# Proteins in mitochondria isolated from a chemically induced mouse fibrosarcoma (rows 1–162 of 324)

Fibrosarcomas were induced in mice by injecting the carcinogen 3-methylcholanthrene into the hind leg, and mitochondria were purified from the tumours. Fibrosarcoma is a soft-tissue cancer of fibroblast-like mesenchymal cells. Proteins were identified against a database restricted to mitochondria-associated mouse proteins and quantified by spectral counting.

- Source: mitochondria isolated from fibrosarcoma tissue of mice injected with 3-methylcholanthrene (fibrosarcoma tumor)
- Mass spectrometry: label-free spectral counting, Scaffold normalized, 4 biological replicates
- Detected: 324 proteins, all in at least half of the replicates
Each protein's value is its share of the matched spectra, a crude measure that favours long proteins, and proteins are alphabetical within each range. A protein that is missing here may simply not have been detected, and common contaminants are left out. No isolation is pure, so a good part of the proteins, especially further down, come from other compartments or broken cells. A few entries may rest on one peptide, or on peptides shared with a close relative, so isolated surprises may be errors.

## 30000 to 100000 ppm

| gene name | accession | protein | usual location |
| --- | --- | --- | --- |
| Atp5f1a | Q03265 | ATP synthase F(1) complex subunit alpha, mitochondrial | mitochondrion and cell membrane |
| Atp5f1b | P56480 | ATP synthase F(1) complex catalytic subunit beta, mitochondrial | mitochondrion |
| Slc25a4 | P48962 | ADP/ATP translocase 1 | mitochondrion and membrane |

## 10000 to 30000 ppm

| symbol | protein id | protein name | usual location |
| --- | --- | --- | --- |
| Actb | P60710 | Actin, cytoplasmic 1 | cytoplasm and cytoskeleton |
| Cs | Q9CZU6 | Citrate synthase, mitochondrial | mitochondrion |
| Eef1a1 | P10126 | Elongation factor 1-alpha 1 | cytoplasm and nucleus |
| Glud1 | P26443 | Glutamate dehydrogenase 1, mitochondrial | mitochondrion and endoplasmic reticulum |
| Hspa9 | GRP75_MOUSE | Stress-70 protein, mitochondrial |  |
| Hspd1 | P63038 | 60 kDa heat shock protein, mitochondrial | mitochondrion |
| Phb1 | P67778 | Prohibitin 1 | mitochondrion and nucleus |
| Phb2 | O35129 | Prohibitin-2 | mitochondrion and cytoplasm |
| Serpinh1 | P19324 | Serpin H1 | endoplasmic reticulum |
| Shmt2 | Q9CZN7 | Serine hydroxymethyltransferase, mitochondrial | mitochondrion and cytoplasm |
| Slc25a3 | MPCP_MOUSE | Phosphate carrier protein, mitochondrial |  |
| Tspo | P50637 | Translocator protein | mitochondrion and membrane |
| Tubb5 | P99024 | Tubulin beta-5 chain | cytoplasm and cytoskeleton |

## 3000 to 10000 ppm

| gene | accession | description | usual location |
| --- | --- | --- | --- |
| Acaa2 | Q8BWT1 | 3-ketoacyl-CoA thiolase, mitochondrial | mitochondrion |
| Acad9 | Q8JZN5 | Complex I assembly factor ACAD9, mitochondrial | mitochondrion |
| Acat1 | Q8QZT1 | Acetyl-CoA acetyltransferase, mitochondrial | mitochondrion |
| Aco2 | Q99KI0 | Aconitate hydratase, mitochondrial | mitochondrion |
| Aifm1 | Q9Z0X1 | Apoptosis-inducing factor 1, mitochondrial | mitochondrion and cytoplasm |
| Aldh18a1 | Q9Z110 | Delta-1-pyrroline-5-carboxylate synthase | mitochondrion |
| Aldh2 | P47738 | Aldehyde dehydrogenase, mitochondrial | mitochondrion |
| Anxa2 | P07356 | Annexin A2 | secreted and extracellular space |
| Atad3 | ATAD3_MOUSE | ATPase family AAA domain-containing protein 3 |  |
| Atp5f1c | Q91VR2 | ATP synthase F(1) complex subunit gamma, mitochondrial | mitochondrion |
| Atp5mc3 | P56384 | ATP synthase F(0) complex subunit C3, mitochondrial | mitochondrion |
| Atp5pb | Q9CQQ7 | ATP synthase peripheral stalk subunit b, mitochondrial | mitochondrion |
| Atp5pd | Q9DCX2 | ATP synthase peripheral stalk subunit d, mitochondrial | mitochondrion |
| Atp5po | Q9DB20 | ATP synthase peripheral stalk subunit OSCP, mitochondrial | mitochondrion |
| Cltc | Q68FD5 | Clathrin heavy chain 1 | cytoplasmic vesicle membrane and membrane |
| Cox6a1 | P43024 | Cytochrome c oxidase subunit 6A1, mitochondrial | mitochondrion |
| Cyc1 | Q9D0M3 | Cytochrome c1, heme protein, mitochondrial | mitochondrion |
| Dld | O08749 | Dihydrolipoyl dehydrogenase, mitochondrial | mitochondrion and nucleus |
| Dlst | Q9D2G2 | Dihydrolipoyllysine-residue succinyltransferase component of 2-oxoglutarate dehydrogenase complex, mitochondrial | mitochondrion and nucleus |
| Etfa | Q99LC5 | Electron transfer flavoprotein subunit alpha, mitochondrial | mitochondrion |
| Gapdh | P16858 | Glyceraldehyde-3-phosphate dehydrogenase | cytoplasm and cytosol |
| Gatm | Q9D964 | Glycine amidinotransferase, mitochondrial | mitochondrion |
| Gpd2 | Q64521 | Glycerol-3-phosphate dehydrogenase, mitochondrial | mitochondrion |
| H1-2 | P15864 | Histone H1.2 | nucleus and chromosome |
| H2ac21 | Q64522 | Histone H2A type 2-B | nucleus and chromosome |
| H4c1 | P62806 | Histone H4 | nucleus and chromosome |
| Hadha | Q8BMS1 | Trifunctional enzyme subunit alpha, mitochondrial | mitochondrion |
| Hadhb | Q99JY0 | Trifunctional enzyme subunit beta, mitochondrial | mitochondrion and endoplasmic reticulum |
| Hsd17b10 | O08756 | 3-hydroxyacyl-CoA dehydrogenase type-2 | mitochondrion |
| Hsp90ab1 | P11499 | Heat shock protein HSP 90-beta | cytoplasm and melanosome |
| Hsp90b1 | P08113 | Endoplasmin | endoplasmic reticulum and sarcoplasmic reticulum lumen |
| Hspa5 | P20029 | Endoplasmic reticulum chaperone BiP | endoplasmic reticulum and melanosome |
| Hspa8 | P63017 | Heat shock cognate 71 kDa protein | cytoplasm and melanosome |
| Iars2 | Q8BIJ6 | Isoleucine--tRNA ligase, mitochondrial | mitochondrion |
| Idh2 | P54071 | Isocitrate dehydrogenase [NADP], mitochondrial | mitochondrion |
| Idh3a | Q9D6R2 | Isocitrate dehydrogenase [NAD] subunit alpha, mitochondrial | mitochondrion |
| Immt | Q8CAQ8 | MICOS complex subunit Mic60 | mitochondrion |
| Lrpprc | Q6PB66 | Leucine-rich PPR motif-containing protein, mitochondrial | mitochondrion and nucleus |
| Mdh2 | P08249 | Malate dehydrogenase, mitochondrial | mitochondrion |
| Mpo | P11247 | Myeloperoxidase | lysosome |
| Mrc1 | Q61830 | Macrophage mannose receptor 1 | endosome membrane and cell membrane |
| Mtco2 | P00405 | Cytochrome c oxidase subunit 2 | mitochondrion |
| Mthfd1l | Q3V3R1 | Monofunctional C1-tetrahydrofolate synthase, mitochondrial | mitochondrion |
| Mtnd4 | P03911 | NADH-ubiquinone oxidoreductase chain 4 | mitochondrion |
| Ndufa10 | Q99LC3 | NADH dehydrogenase [ubiquinone] 1 alpha subcomplex subunit 10, mitochondrial | mitochondrion |
| Ndufa9 | Q9DC69 | NADH dehydrogenase [ubiquinone] 1 alpha subcomplex subunit 9, mitochondrial | mitochondrion |
| Ndufs1 | Q91VD9 | NADH-ubiquinone oxidoreductase 75 kDa subunit, mitochondrial | mitochondrion |
| Ndufs2 | Q91WD5 | NADH dehydrogenase [ubiquinone] iron-sulfur protein 2, mitochondrial | mitochondrion |
| Ndufs3 | Q9DCT2 | NADH dehydrogenase [ubiquinone] iron-sulfur protein 3, mitochondrial | mitochondrion |
| Ndufv1 | Q91YT0 | NADH dehydrogenase [ubiquinone] flavoprotein 1, mitochondrial | mitochondrion |
| Nnt | Q61941 | NAD(P) transhydrogenase, mitochondrial | mitochondrion |
| Oat | P29758 | Ornithine aminotransferase, mitochondrial | mitochondrion |
| Ogdh | Q60597 | 2-oxoglutarate dehydrogenase complex component E1 | mitochondrion and nucleus |
| Pck2 | Q8BH04 | Phosphoenolpyruvate carboxykinase [GTP], mitochondrial | mitochondrion |
| Pdha1 | P35486 | Pyruvate dehydrogenase E1 component subunit alpha, somatic form, mitochondrial | mitochondrion |
| Rpn1 | Q91YQ5 | Dolichyl-diphosphooligosaccharide--protein glycosyltransferase subunit 1 | endoplasmic reticulum |
| Samm50 | Q8BGH2 | Sorting and assembly machinery component 50 homolog | mitochondrion and cytoplasm |
| Sdha | Q8K2B3 | Succinate dehydrogenase [ubiquinone] flavoprotein subunit, mitochondrial | mitochondrion |
| Sfxn1 | Q99JR1 | Sideroflexin-1 | mitochondrion |
| Sfxn3 | Q91V61 | Sideroflexin-3 | mitochondrion |
| Slc25a1 | Q8JZU2 | Tricarboxylate transport protein, mitochondrial | mitochondrion |
| Slc25a11 | Q9CR62 | Mitochondrial 2-oxoglutarate/malate carrier protein | mitochondrion |
| Slc25a12 | Q8BH59 | Electrogenic aspartate/glutamate antiporter SLC25A12, mitochondrial | mitochondrion |
| Slc25a13 | Q9QXX4 | Electrogenic aspartate/glutamate antiporter SLC25A13, mitochondrial | mitochondrion |
| Slc25a24 | Q8BMD8 | Mitochondrial adenyl nucleotide antiporter SLC25A24 | mitochondrion |
| Sqor | Q9R112 | Sulfide:quinone oxidoreductase, mitochondrial | mitochondrion |
| Suclg1 | Q9WUM5 | Succinate--CoA ligase [ADP/GDP-forming] subunit alpha, mitochondrial | mitochondrion |
| Tuba1b | P05213 | Tubulin alpha-1B chain | cytoplasm and cytoskeleton |
| Tufm | Q8BFR5 | Elongation factor Tu, mitochondrial | mitochondrion |
| Uqcrc1 | Q9CZ13 | Cytochrome b-c1 complex subunit 1, mitochondrial | mitochondrion |
| Uqcrc2 | Q9DB77 | Cytochrome b-c1 complex subunit 2, mitochondrial | mitochondrion |
| Uqcrq | Q9CQ69 | Cytochrome b-c1 complex subunit 8 | mitochondrion |
| Vdac1 | Q60932 | Non-selective voltage-gated ion channel VDAC1 | mitochondrion and cell membrane |
| Vdac2 | Q60930 | Non-selective voltage-gated ion channel VDAC2 | mitochondrion and membrane |
| Vdac3 | Q60931 | Non-selective voltage-gated ion channel VDAC3 | mitochondrion and membrane |

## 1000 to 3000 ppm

| gene | accession | description | usual location |
| --- | --- | --- | --- |
| Acadm | P45952 | Medium-chain specific acyl-CoA dehydrogenase, mitochondrial | mitochondrion |
| Acadvl | P50544 | Very long-chain specific acyl-CoA dehydrogenase, mitochondrial | mitochondrion |
| Acot9 | Q9R0X4 | Acyl-coenzyme A thioesterase 9, mitochondrial | mitochondrion |
| Ank1 | Q02357 | Ankyrin-1 | cytoplasm and cytoskeleton |
| Anxa1 | P10107 | Annexin A1 | nucleus and cytoplasm |
| Asph | Q8BSY0 | Aspartyl/asparaginyl beta-hydroxylase | endoplasmic reticulum and sarcoplasmic reticulum membrane |
| Atp2a1 | Q8R429 | Sarcoplasmic/endoplasmic reticulum calcium ATPase 1 | endoplasmic reticulum and sarcoplasmic reticulum membrane |
| Atp5f1d | Q9D3D9 | ATP synthase F(1) complex subunit delta, mitochondrial | mitochondrion |
| Atp5me | Q06185 | ATP synthase F(0) complex subunit e, mitochondrial | mitochondrion |
| Atp5mf | P56135 | ATP synthase F(0) complex subunit f, mitochondrial | mitochondrion |
| Atp5mg | Q9CPQ8 | ATP synthase F(0) complex subunit g, mitochondrial | mitochondrion |
| Atp5mk | Q78IK2 | ATP synthase F(0) complex subunit k, mitochondrial | mitochondrion |
| C1qbp | O35658 | Complement component 1 Q subcomponent-binding protein, mitochondrial | mitochondrion and nucleus |
| Calr | P14211 | Calreticulin | endoplasmic reticulum and cytoplasm |
| Canx | P35564 | Calnexin | endoplasmic reticulum and mitochondrion |
| Cfl1 | P18760 | Cofilin-1 | nucleus and cytoplasm |
| Ckap4 | Q8BMK4 | Cytoskeleton-associated protein 4 | endoplasmic reticulum and cell membrane |
| Cox4i1 | P19783 | Cytochrome c oxidase subunit 4 isoform 1, mitochondrial | mitochondrion |
| Cox5a | P12787 | Cytochrome c oxidase subunit 5A, mitochondrial | mitochondrion |
| Cox6c | Q9CPQ1 | Cytochrome c oxidase subunit 6C | mitochondrion |
| Cpt1a | P97742 | Carnitine O-palmitoyltransferase 1, liver isoform | mitochondrion |
| Cyb5r1 | Q9DB73 | NADH-cytochrome b5 reductase 1 | membrane |
| Cyb5r3 | Q9DCN2 | NADH-cytochrome b5 reductase 3 | endoplasmic reticulum and mitochondrion |
| Ddost | O54734 | Dolichyl-diphosphooligosaccharide--protein glycosyltransferase 48 kDa subunit | endoplasmic reticulum |
| Dlat | Q8BMF4 | Dihydrolipoyllysine-residue acetyltransferase component of pyruvate dehydrogenase complex, mitochondrial | mitochondrion |
| Eef2 | P58252 | Elongation factor 2 | cytoplasm and nucleus |
| Fh | P97807 | Fumarate hydratase, mitochondrial | mitochondrion and cytoplasm |
| Gnai3 | Q9DC51 | Guanine nucleotide-binding protein G(i) subunit alpha-3 | cytoplasm and cell membrane |
| Gnb1 | P62874 | Guanine nucleotide-binding protein G(I)/G(S)/G(T) subunit beta-1 |  |
| Got2 | P05202 | Aspartate aminotransferase, mitochondrial | mitochondrion and cell membrane |
| Higd1a | Q9JLR9 | HIG1 domain family member 1A, mitochondrial | mitochondrion |
| Hspe1 | Q64433 | 10 kDa heat shock protein, mitochondrial | mitochondrion |
| Itgam | P05555 | Integrin alpha-M | cell membrane and membrane raft |
| Ldha | P06151 | L-lactate dehydrogenase A chain | cytoplasm |
| Lmf2 | Q8C3X8 | Lipase maturation factor 2 | endoplasmic reticulum |
| Lonp1 | Q8CGK3 | Lon protease homolog, mitochondrial | mitochondrion |
| Lrp1 | Q91ZX7 | Prolow-density lipoprotein receptor-related protein 1 | cell membrane and membrane |
| Mcu | Q3UMR5 | Calcium uniporter protein, mitochondrial | mitochondrion |
| Me2 | Q99KE1 | NAD-dependent malic enzyme, mitochondrial | mitochondrion |
| Mgst3 | Q9CPU4 | Glutathione S-transferase 3, mitochondrial | mitochondrion |
| Mpc2 | Q9D023 | Mitochondrial pyruvate carrier 2 | mitochondrion |
| Mtch2 | Q791V5 | Mitochondrial carrier homolog 2 | mitochondrion |
| Mtco1 | P00397 | Cytochrome c oxidase subunit 1 | mitochondrion |
| Mtnd5 | P03921 | NADH-ubiquinone oxidoreductase chain 5 | mitochondrion |
| Myof | Q69ZN7 | Myoferlin | cell membrane and nucleus |
| Ndufa12 | Q7TMF3 | NADH dehydrogenase [ubiquinone] 1 alpha subcomplex subunit 12 | mitochondrion |
| Ndufa2 | Q9CQ75 | NADH dehydrogenase [ubiquinone] 1 alpha subcomplex subunit 2 | mitochondrion |
| Ndufa4 | Q62425 | Cytochrome c oxidase subunit NDUFA4 | mitochondrion |
| Ndufa6 | Q9CQZ5 | NADH dehydrogenase [ubiquinone] 1 alpha subcomplex subunit 6 | mitochondrion |
| Ndufs8 | Q8K3J1 | NADH dehydrogenase [ubiquinone] iron-sulfur protein 8, mitochondrial | mitochondrion |
| P4hb | P09103 | Protein disulfide-isomerase | endoplasmic reticulum and melanosome |
| Pdhb | Q9D051 | Pyruvate dehydrogenase E1 component subunit beta, mitochondrial | mitochondrion |
| Pdia6 | Q922R8 | Protein disulfide-isomerase A6 | endoplasmic reticulum and cell membrane |
| Pdk3 | Q922H2 | [Pyruvate dehydrogenase (acetyl-transferring)] kinase isozyme 3, mitochondrial | mitochondrion |
| Pitrm1 | Q8K411 | Presequence protease, mitochondrial | mitochondrion |
| Pkm | P52480 | Pyruvate kinase PKM | cytoplasm and nucleus |
| Rpl18a | P62717 | Large ribosomal subunit protein eL20 | cytoplasm |
| Rpl6 | P47911 | Large ribosomal subunit protein eL6 | cytoplasm and cytosol |
| Rpl7a | P12970 | Large ribosomal subunit protein eL8 | cytoplasm |
| Rpn2 | Q9DBG6 | Dolichyl-diphosphooligosaccharide--protein glycosyltransferase subunit 2 | endoplasmic reticulum |
| S100a9 | P31725 | Protein S100-A9 | secreted and cytoplasm |
| Sdhc | Q9CZB0 | Succinate dehydrogenase cytochrome b560 subunit, mitochondrial | mitochondrion |
| Sec61a1 | P61620 | Protein transport protein Sec61 subunit alpha isoform 1 | endoplasmic reticulum |
| Serpina1c | Q00896 | Alpha-1-antitrypsin 1-3 | secreted |
| Serpina3k | P07759 | Serine protease inhibitor A3K | secreted |
| Slc25a10 | Q9QZD8 | Mitochondrial dicarboxylate carrier | mitochondrion |
| Slc3a2 | P10852 | Amino acid transporter heavy chain SLC3A2 | apical cell membrane and cell membrane |
| Timm50 | Q9D880 | Mitochondrial import inner membrane translocase subunit TIM50 | mitochondrion |
| Tmem14c | Q9CQN6 | Transmembrane protein 14C | mitochondrion |
| Tomm40 | Q9QYA2 | Mitochondrial import receptor subunit TOM40 homolog | mitochondrion |
| Uqcrfs1 | Q9CR68 | Cytochrome b-c1 complex subunit Rieske, mitochondrial | mitochondrion |

The ADP/ATP translocase ANT1 and the ATP synthase F1 subunits lead the list, followed by the mitochondrial chaperones Hsp60 (Hspd1) and mortalin (Hspa9). Glutamate dehydrogenase and the one-carbon enzymes Shmt2 and Mthfd1l rank high. Endoplasmic reticulum proteins such as BiP, endoplasmin and the collagen chaperone Serpin H1 indicate some reticulum co-purification, and tumour tissue holds blood.